## metN1 (Methionine import ATP-binding protein MetN 1), Staphylococcus aureus

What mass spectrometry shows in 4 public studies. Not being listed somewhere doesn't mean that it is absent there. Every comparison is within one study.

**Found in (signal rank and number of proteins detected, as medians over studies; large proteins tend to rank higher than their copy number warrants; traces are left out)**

cultured cells: no. 970 of 1700 (2 studies, 900 to 1000)

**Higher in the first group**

growth on bovine serum vs growth on BHI, in Staphylococcus aureus JE2 (MRSA) cultures grown on agar: quantified only in Serum (n=5)
growth in milk vs growth on BHI, in Staphylococcus aureus JE2 (MRSA) cultures grown on agar: quantified only in Milk (n=5)

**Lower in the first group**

monensin-resistant mutant 1 vs susceptible parent strain, in Staphylococcus aureus USA300 JE2 strains grown in Mueller-Hinton broth: 1.7× (n=2)
monensin-resistant mutant 2 vs susceptible parent strain, in Staphylococcus aureus USA300 JE2 strains grown in Mueller-Hinton broth: 2.9× (n=2)
monensin-resistant mutant 3 vs susceptible parent strain, in Staphylococcus aureus USA300 JE2 strains grown in Mueller-Hinton broth: 3.5× (n=2)
monensin-resistant mutant 4 vs susceptible parent strain, in Staphylococcus aureus USA300 JE2 strains grown in Mueller-Hinton broth: 3.6× (n=2)
16 h vs 3 h of growth, in cells of Staphylococcus aureus USA300 LAC grown in TSB: 1.8× (n=4)
growth in milk vs growth on bovine serum, in Staphylococcus aureus JE2 (MRSA) cultures grown on agar: 5× (n=5)